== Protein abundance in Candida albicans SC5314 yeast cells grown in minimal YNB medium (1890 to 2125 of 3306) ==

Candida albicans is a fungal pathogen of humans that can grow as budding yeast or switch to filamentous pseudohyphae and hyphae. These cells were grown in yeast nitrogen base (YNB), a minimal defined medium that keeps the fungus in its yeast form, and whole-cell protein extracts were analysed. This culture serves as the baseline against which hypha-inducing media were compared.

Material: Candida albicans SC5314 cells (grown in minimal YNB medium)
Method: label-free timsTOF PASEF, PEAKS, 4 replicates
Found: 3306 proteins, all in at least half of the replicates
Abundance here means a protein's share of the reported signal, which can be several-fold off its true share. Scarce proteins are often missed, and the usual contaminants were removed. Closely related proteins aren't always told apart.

rank	gene	description	share (ppm)
1890	orf19.9770	Actin depolymerizing protein	16
1891	orf19.3366.1	NADH-ubiquinone oxidoreductase 9.5 kDa subunit	16
1892	orf19.11978	DNA-binding ATPase	16
1893	RBT1	Cell wall protein RBT1	16
1894	UBA2	Ubiquitin-activating enzyme E1-like	16
1895	SAM51	Sam51p	16
1896	MDN1	Midasin	16
1897	ATG27	Autophagy-related protein 27	16
1898	SAM4	S-adenosylmethionine-homocysteine S-methyltransferase	16
1899	NIP7	60S ribosome subunit biogenesis protein NIP7	16
1900	LTV1	Ltv1p	16
1901	orf19.10685	Electron transfer flavoprotein-ubiquinone oxidoreductase	16
1902	orf19.11513	DNA primase	16
1903	CAF16	Putative ATP-binding cassette family ATPase	16
1904	orf19.9746	L-type lectin-like domain-containing protein	16
1905	KEX2	Kexin	16
1906	AIM21	Altered inheritance of mitochondria protein 21	16
1907	orf19.13751	Arf-GAP domain-containing protein	16
1908	orf19.9177	Kri1_C domain-containing protein	16
1909	TAF10	Transcription initiation factor TFIID subunit 10	16
1910	PNC1	Nicotinamidase	16
1911	orf19.6597	Cyclin-D1-binding protein 1 homolog	16
1912	orf19.9816	DNA-directed RNA polymerase subunit	16
1913	orf19.8045	MICOS complex subunit	16
1914	orf19.9231	Mitochondrial 37S ribosomal protein MRP1	16
1915	GIM5	Gim5p	16
1916	orf19.11980	Enoyl reductase (ER) domain-containing protein	16
1917	orf19.7144	Ribosome dissociation factor GTPase	16
1918	YME1	I-AAA protease	16
1919	FET31	Fet31p	16
1920	MSB2	Msb2p	16
1921	SOF1	rRNA-processing protein	16
1922	orf19.13496	CCR4-NOT core subunit	15
1923	HPD1	3-hydroxyisobutyrate dehydrogenase	15
1924	orf19.8461	Protein CASP	15
1925	orf19.13997	Arf family guanine nucleotide exchange factor	15
1926	orf19.7393	NADH/NAD(+) kinase	15
1927	orf19.14039	Acid phosphatase	15
1928	SDA1	Protein SDA1	15
1929	orf19.11827	Protein NBA1	15
1930	EMP46	Emp46p	15
1931	orf19.12096	Type 2A phosphatase-associated protein 42	15
1932	orf19.13796	Serine C-palmitoyltransferase	15
1933	TOP1	DNA topoisomerase I	15
1934	RHB1	Putative GTPase	15
1935	BLM3	Blm3p	15
1936	MED1	Mediator of RNA polymerase II transcription subunit 1	15
1937	orf19.8423	Transcriptional regulatory protein	15
1938	orf19.9007	Hydrolase_4 domain-containing protein	15
1939	AIM36	Altered inheritance of mitochondria protein 36, mitochondrial	15
1940	PKH3	non-specific serine/threonine protein kinase	15
1941	NAT4	N-alpha-acetyltransferase 40	15
1942	orf19.12505	tRNA (Guanosine(18)-2'-O)-methyltransferase	15
1943	NIK1	Histidine protein kinase NIK1	15
1944	orf19.10640	Syntaxin-binding protein	15
1945	orf19.12632	CobW domain-containing protein	15
1946	COG4	Conserved oligomeric Golgi complex subunit 4	15
1947	orf19.10950	Ran GTPase-binding protein	15
1948	CRH11	Crh-like protein CRH11	15
1949	CWH43	Cwh43p	15
1950	orf19.14160	Protein kinase domain-containing protein	15
1951	HMX1	Hmx1p	15
1952	NRI2	Transcription initiation factor TFIID subunit 7	15
1953	PEX11	Pex11p	15
1954	orf19.11353	Nucleoporin POM33	15
1955	orf19.11908	UBX domain-containing protein	15
1956	PMT4	Dolichyl-phosphate-mannose--protein mannosyltransferase 4	14
1957	IFM1	Translation initiation factor 2	14
1958	orf19.10138	Phosphoglycerate mutase	14
1959	orf19.8628	Exosome non-catalytic core subunit	14
1960	SEC2	Rab guanine nucleotide exchange factor SEC2	14
1961	PKH2	Serine/threonine-protein kinase PKH2	14
1962	orf19.6189	Chalcone_isomerase domain-containing protein	14
1963	orf19.11447	Non-structural maintenance of chromosomes element 1 homolog	14
1964	orf19.11259	NLE domain-containing protein	14
1965	orf19.11042	GOLD domain-containing protein	14
1966	TAF12	TFIID_20kDa domain-containing protein	14
1967	orf19.12740	Vta1 domain-containing protein	14
1968	ISU1	Iron-sulfur cluster assembly protein	14
1969	MET18	MMS19 nucleotide excision repair protein	14
1970	orf19.11421	ER membrane protein complex subunit 2	14
1971	RHD1	Beta-mannosyltransferase 2	14
1972	RPS27A	40S ribosomal protein S27	14
1973	LAB5	Lipoyl synthase, mitochondrial	14
1974	orf19.11396	Translation initiation factor eIF 4e-like domain-containing protein	14
1975	GIN4	Serine/threonine-protein kinase GIN4	14
1976	SEC72	Sec63 complex subunit	14
1977	orf19.8704	Protein kinase domain-containing protein	14
1978	PRC2	Carboxypeptidase	14
1979	FAD1	FMN adenylyltransferase	14
1980	orf19.12257	Translation machinery-associated protein 16	14
1981	UTP9	Utp9p	14
1982	orf19.7022	WD_REPEATS_REGION domain-containing protein	14
1983	SNX4	Sorting nexin-4	14
1984	orf19.12146	CHCH domain-containing protein	14
1985	CFL2	Cfl2p	14
1986	orf19.9747	Cytochrome B pre-mRNA-processing protein 6	14
1987	BUD4	Bud site selection protein BUD4	14
1988	orf19.11214	Membrane magnesium transporter	14
1989	TIM23	Mitochondrial import inner membrane translocase subunit TIM23	14
1990	orf19.13497	Vacuolar protein sorting-associated protein 29	14
1991	orf19.7182	Putative tRNA acetyltransferase	14
1992	RAI1	Decapping nuclease RAI1	14
1993	orf19.11763	Alcohol dehydrogenase	14
1994	orf19.789.1	RNA-binding signal recognition particle subunit	14
1995	COX23	Cytochrome c oxidase-assembly factor COX23, mitochondrial	13
1996	HSE1	Class E vacuolar protein-sorting machinery protein HSE1	13
1997	orf19.12049	Ring-exported protein 3	13
1998	IRC22-1	Increased recombination centers protein 22-1	13
1999	orf19.8651	Nudix hydrolase domain-containing protein	13
2000	GON7	EKC/KEOPS complex subunit GON7	13
2001	orf19.8744	Tryptophan-rich sensory protein	13
2002	orf19.7204	Putative nitronate monooxygenase	13
2003	orf19.6966	Bifunctional choline kinase/ethanolamine kinase	13
2004	orf19.12197	Ornithine cyclodeaminase	13
2005	orf19.13862	Glutaredoxin domain-containing protein	13
2006	NUP84	Nuclear pore complex protein	13
2007	orf19.7511	Nucleoporin NUP192	13
2008	orf19.6177	Uncharacterized protein	13
2009	BFR2	Protein BFR2	13
2010	CLA4	Serine/threonine-protein kinase CLA4	13
2011	SEC34	Conserved oligomeric Golgi complex subunit 3	13
2012	orf19.6604	RNA-binding protein	13
2013	RRP6	Exosome nuclease subunit	13
2014	orf19.6170	CAP-Gly domain-containing protein	13
2015	orf19.8079	TIGR01456 family HAD hydrolase	13
2016	ALS3	Agglutinin-like protein 3	13
2017	orf19.7131	TauD domain-containing protein	13
2018	orf19.11754	PHD domain-containing protein	13
2019	SPB1	AdoMet-dependent rRNA methyltransferase SPB1	13
2020	orf19.10338	FG-nucleoporin	13
2021	orf19.12601	Pyridox_oxase_2 domain-containing protein	13
2022	orf19.7326	Protein-lysine N-methyltransferase	13
2023	orf19.9803	CBS domain-containing protein	13
2024	orf19.9446	Putative carboxylic ester hydrolase	13
2025	ACF2	endo-1,3(4)-beta-glucanase	13
2026	SPC25	Probable kinetochore protein SPC25	13
2027	orf19.10021	Nucleoporin	13
2028	HBR3	20S-pre-rRNA D-site endonuclease NOB1	13
2029	CAALFM_C406790WA	GPN-loop GTPase 3	13
2030	orf19.8789	Mitochondrial intermembrane space cysteine motif-containing protein MIX23	13
2031	NOP13	Nop13p	13
2032	orf19.12098	Cleavage polyadenylation factor subunit	13
2033	orf19.13204	Putative carboxylic ester hydrolase	13
2034	NUP188	Nucleoporin NUP188	13
2035	orf19.9730	FAA_hydrolase domain-containing protein	13
2036	RCL1	rRNA-processing endoribonuclease	13
2037	VTS1	RNA-binding protein VTS1	13
2038	orf19.1026.1	Inorganic pyrophosphatase	13
2039	CUE1	Coupling of ubiquitin conjugation to ER degradation protein 1	13
2040	IHD2	Ihd2p	12
2041	orf19.8766	Ubiquitin carboxyl-terminal hydrolase	12
2042	orf19.13051	DNA-directed RNA polymerase III subunit RPC6	12
2043	orf19.4127	SH3 domain-containing protein	12
2044	SSK2	MAP kinase kinase kinase	12
2045	orf19.11182	AD domain-containing protein	12
2046	NAG1	Glucosamine-6-phosphate isomerase	12
2047	UTP21	rRNA-processing protein	12
2048	LPG20	Aldo-keto reductase superfamily protein	12
2049	AIM24	Altered inheritance of mitochondria protein 24, mitochondrial	12
2050	orf19.8939	TUG-UBL1 domain-containing protein	12
2051	HXT5	Hxt5p	12
2052	RMT2	Arginine N-methyltransferase 2	12
2053	orf19.12014	mRNA 5'-triphosphatase	12
2054	orf19.11402	Protein disulfide isomerase	12
2055	CCR4	CCR4-Not complex 3'-5'-exoribonuclease subunit Ccr4	12
2056	orf19.12176	tRNA adenylyltransferase	12
2057	orf19.12345	Transcription initiation factor IIE subunit beta	12
2058	SRP101	Signal recognition particle receptor subunit alpha	12
2059	orf19.14182	GRIP domain-containing protein	12
2060	AGE2	Age2p	12
2061	orf19.10457	Protein transport protein BOS1	12
2062	orf19.10747	HECT-type E3 ubiquitin transferase	12
2063	orf19.6916	Protein ATP11, mitochondrial	12
2064	COB	Cytochrome b	12
2065	BUD22	Bud22p	12
2066	orf19.12873	Metallophos domain-containing protein	12
2067	NRI1	HTHT-type domain-containing protein	12
2068	orf19.13758	DUF775 domain-containing protein	12
2069	CAN2	Probable lysine/arginine permease CAN2	12
2070	orf19.11949	Succinate dehydrogenase [ubiquinone] cytochrome b small subunit	12
2071	orf19.7488	SnoRNA-binding rRNA-processing protein	12
2072	PAPA	Poly(A) polymerase PAPa	12
2073	orf19.13575	Exonuclease domain-containing protein	12
2074	orf19.11403	Putative serine hydrolase	12
2075	SSF1	rRNA-binding ribosome biosynthesis protein	12
2076	orf19.1448.1	Dynein light chain	12
2077	PUT3	Put3p	12
2078	MOB1	Mob1p	12
2079	orf19.8455	Ino eighty subunit 1	12
2080	CHZ1	Histone H2A.Z-specific chaperone CHZ1	11
2081	orf19.12850	Rav1p_C domain-containing protein	11
2082	orf19.909.1	ATP synthase subunit K, mitochondrial	11
2083	orf19.12359	Bifunctional 4-hydroxy-4-methyl-2-oxoglutarate aldolase/oxaloacetate decarboxylase	11
2084	orf19.14120	Ribosomal RNA-processing protein 1	11
2085	CYM1	Presequence protease, mitochondrial	11
2086	COQ7	5-demethoxyubiquinone hydroxylase, mitochondrial	11
2087	SPE2	S-adenosylmethionine decarboxylase proenzyme	11
2088	ENG1	Glucan endo-1,3-beta-D-glucosidase 1	11
2089	MSC7	Meiotic recombination directing protein	11
2090	RGD1	Rgd1p	11
2091	KEX1	Pheromone-processing carboxypeptidase KEX1	11
2092	orf19.13881	Mediator of RNA polymerase II transcription subunit 20	11
2093	orf19.12039	SnoaL-like domain-containing protein	11
2094	CTA1	Cta1p	11
2095	FRP3	Putative ammonium permease	11
2096	PCD1	8-oxo-dGTP diphosphatase	11
2097	orf19.8806	E3 ubiquitin-protein ligase listerin	11
2098	orf19.9866	SnoRNA-binding rRNA-processing protein	11
2099	MNT2	Glycolipid 2-alpha-mannosyltransferase 2	11
2100	SLM2	Phosphatidylinositol 4,5-bisphosphate-binding protein	11
2101	orf19.8384	Protein kinase domain-containing protein	11
2102	SOD5	Cell surface Cu-only superoxide dismutase 5	11
2103	SFC1	Mitochondrial thiamine pyrophosphate carrier 1	11
2104	orf19.7798	Triglyceride lipase	11
2105	PLB4.5	Lysophospholipase	11
2106	ZCF39		11
2107	orf19.8656	Nucleoporin	11
2108	orf19.6602	Ubiquinone biosynthesis protein	11
2109	ECM1	Ecm1p	11
2110	RGA2	Rga2p	11
2111	orf19.12866	NEDD8-conjugating protein	11
2112	LPI9	Protein phosphatase regulator	11
2113	ATG8	Autophagy-related protein 8	11
2114	orf19.8751	AB hydrolase-1 domain-containing protein	11
2115	orf19.13688	Uncharacterized protein	11
2116	FGR44	Fgr44p	11
2117	CET1	mRNA-capping enzyme subunit beta	11
2118	SPC3	Signal peptidase subunit 3	11
2119	orf19.13634	LisH domain-containing protein	11
2120	TRM2	tRNA (uracil(54)-C(5))-methyltransferase	11
2121	SRO77	Putative Rab GTPase-binding protein	11
2122	FLC2	Flavin adenine dinucleotide transporter	11
2123	ENP2	Ribosome biosynthesis protein	11
2124	PDE2	Phosphodiesterase	11
2125	orf19.9786	Smr domain-containing protein	11